Title: Semaphorin-4G (SEMA4G), Homo sapiens

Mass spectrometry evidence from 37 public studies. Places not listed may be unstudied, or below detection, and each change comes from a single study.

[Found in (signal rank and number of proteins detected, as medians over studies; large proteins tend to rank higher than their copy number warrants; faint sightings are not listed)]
MO3.13 cells | no. 810 of 2000 (1 study)
Huh7 cells (Homo sapiens with SARS coronavirus) | no. 2400 of 6500 (1 study)
intestinal organoid monolayers (Homo sapiens with microbial community) | no. 2700 of 6300 (1 study)
jejunal enteroids | no. 3600 of 6700 (1 study)
colon goblet cells | no. 3600 of 6800 (1 study)
intestinal epithelial cell monolayers | no. 3400 of 5500 (1 study)
choroid plexus organoids | no. 3700 of 6300 (1 study)
cortical organoids | no. 3600 of 6100 (1 study)
HepG2 cells | no. 4500 of 7800 (7 studies, 2700 to 5300)
Huh7 cells (Homo sapiens with Severe acute respiratory syndrome coronavirus 2) | no. 4500 of 7600 (1 study)
Huh7 cells | no. 5000 of 7900 (4 studies, 3900 to 6200)
Huh7 cells (Homo sapiens with MERS coronavirus) | no. 4800 of 6900 (1 study)
hippocampal graft (Homo sapiens with Mus musculus) | no. 5100 of 7600 (1 study)
HCT116 cells | no. 5400 of 8300 (1 study)
colon organoids | no. 5200 of 7500 (1 study)
293T cells | no. 5300 of 7600 (1 study)
MDA-MB-468 cells | no. 6700 of 11000 (1 study)

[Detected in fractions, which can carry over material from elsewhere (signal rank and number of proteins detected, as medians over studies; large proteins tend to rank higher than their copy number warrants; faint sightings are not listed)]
LS1034 cells, culture medium | no. 1300 of 5700 (1 study)

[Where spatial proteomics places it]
plasma membrane | iNeurons

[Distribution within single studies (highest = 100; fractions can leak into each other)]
PLC/PRF/5 cells 100, HuH-6 cells 24, Huh7 cells 17, HepG2 cells 13, down to SNU-182 cells 1
PLC/PRF/5 cells 100, Huh-6 cells 24, Huh7 cells 18, HepG2 cells 13, down to SNU-182 cells 1

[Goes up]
differentiated cells vs stem cells, in differentiated epithelial cells of human colon organoids grown in vitro vs stem cells of human colon organoids grown in vitro: 1.6-fold (n=3)
cortical organoids (IDMA medium) vs undifferentiated iPSCs, in 10-week cortical organoids differentiated from human induced pluripotent stem cells vs human induced pluripotent stem cells (UCLiOO017-A-1 line): quantified only in IDMA organoid (n=3)
cortical organoids (BrainPhys medium) vs undifferentiated iPSCs, in 10-week cortical organoids differentiated from human induced pluripotent stem cells vs human induced pluripotent stem cells (UCLiOO017-A-1 line): quantified only in BrainPhys organoid (n=3)
doxycycline-induced SPG7 E409Q vs uninduced (DMSO), in human HEK cells with inducible His-tagged SPG7: 2.2-fold (n=5)
RSL3 vs vehicle (DMSO), in human HT-1080 fibrosarcoma cells: 1.3-fold (n=3)
Ngn2-induced neurons (18 days) vs hiPSCs, in human hiPSC-derived Ngn2-induced neurons vs human hiPSCs: 4-fold (n=2)
day 2 vs day 0 of neuronal differentiation, in H9 human embryonic stem cells differentiating into induced neurons by NGN2 induction: 1.5-fold (n=2)
day 6 vs day 0 of neuronal differentiation, in H9 human embryonic stem cells differentiating into induced neurons by NGN2 induction: 1.5-fold (n=2)
day 8 vs day 0 of neuronal differentiation, in H9 human embryonic stem cells differentiating into induced neurons by NGN2 induction: 2.6-fold (n=2)
day 10 vs day 0 of neuronal differentiation, in H9 human embryonic stem cells differentiating into induced neurons by NGN2 induction: 3-fold (n=2)
day 12 vs day 0 of neuronal differentiation, in H9 human embryonic stem cells differentiating into induced neurons by NGN2 induction: 3.2-fold (n=2)
day 7 of neuronal differentiation vs undifferentiated iPSCs, in human KOLF2.1J iPSCs differentiated into neurons in culture: 5.3-fold (n=5)
day 10 of neuronal differentiation vs undifferentiated iPSCs, in human KOLF2.1J iPSCs differentiated into neurons in culture: 6.3-fold (n=5)
day 14 of neuronal differentiation vs undifferentiated iPSCs, in human KOLF2.1J iPSCs differentiated into neurons in culture: 8.4-fold (n=5)
day 21 of neuronal differentiation vs undifferentiated iPSCs, in human KOLF2.1J iPSCs differentiated into neurons in culture: 9.6-fold (n=5)
day 28 of neuronal differentiation vs undifferentiated iPSCs, in human KOLF2.1J iPSCs differentiated into neurons in culture: 9.8-fold (n=5)
day 11 of differentiation vs day 0 iPSCs, in human Ff-I01 iPSCs differentiated into hepatocyte-like cells in 2D culture: 6.1-fold (n=3)
day 13 of differentiation vs day 0 iPSCs, in human Ff-I01 iPSCs differentiated into hepatocyte-like cells in 2D culture: 21-fold (n=3)
day 17 of differentiation vs day 0 iPSCs, in human Ff-I01 iPSCs differentiated into hepatocyte-like cells in 2D culture: 19-fold (n=2)
day 21 of differentiation vs day 0 iPSCs, in human Ff-I01 iPSCs differentiated into hepatocyte-like cells in 2D culture: 6.3-fold (n=3)
apical-out suspension culture vs Matrigel culture, both in differentiation medium for 6 days, in human jejunal enteroids derived from adult stem cells: 2.3-fold (n=4)
differentiation for 10 days vs undifferentiated, wild type, in human SH-SY5Y neuroblastoma cells: 3.4-fold (n=3)

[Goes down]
adrenocortical tumour vs normal adrenal tissue, in adrenal gland tissue from children: 1.8-fold (n=32)
SARS-CoV-2 infection (24 h) vs mock, in human Calu-3 cells: 1.4-fold (n=3)
MERS-CoV infection (24 h) vs mock, in human Huh7 hepatoma cells: 1.7-fold (n=3)
Zika virus infection vs mock, in empty-vector control cells, in human Huh7.5 hepatoma cells transduced with lentivirus: 2.4-fold (n=4)
dengue virus 2 infection vs mock, in empty-vector control cells, in human Huh7.5 hepatoma cells transduced with lentivirus: 2.6-fold (n=5)
HSV-1 (MOI 1, 5 days) vs mock infection, in human iPSC-derived (KOLF2.1J) neurons differentiated for 21 days: 1.6-fold (n=3)
squamous cell carcinoma vs adenocarcinoma, in early-stage non-small cell lung cancer tumours: 1.3-fold (n=32)
12 h after enzymatic dissociation vs undissociated monolayer, in human induced pluripotent stem cell-derived retinal pigment epithelium monolayers: 1.7-fold (n=3)
48 h after enzymatic dissociation vs undissociated monolayer, in human induced pluripotent stem cell-derived retinal pigment epithelium monolayers: 1.9-fold (n=3)

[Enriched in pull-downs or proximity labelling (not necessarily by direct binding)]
biotinylated glycoproteins vs non-biotinylated background, parental cells, in cell surface of human 293T cells: quantified only in PAR surface (n=4)

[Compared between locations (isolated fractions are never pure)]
exomeres vs extracellular vesicle pellet, 2D culture, in conditioned medium of human DiFi colorectal cancer cells: quantified only in Exomere 2D (n=3)
supermeres vs extracellular vesicle pellet, 2D culture, in conditioned medium of human DiFi colorectal cancer cells: quantified only in Supermere 2D (n=3)
exomeres vs extracellular vesicle pellet, 3D culture, in conditioned medium of human DiFi colorectal cancer cells: quantified only in Exomere 3D (n=3)
supermeres vs extracellular vesicle pellet, 3D culture, in conditioned medium of human DiFi colorectal cancer cells: quantified only in Supermere 3D (n=3)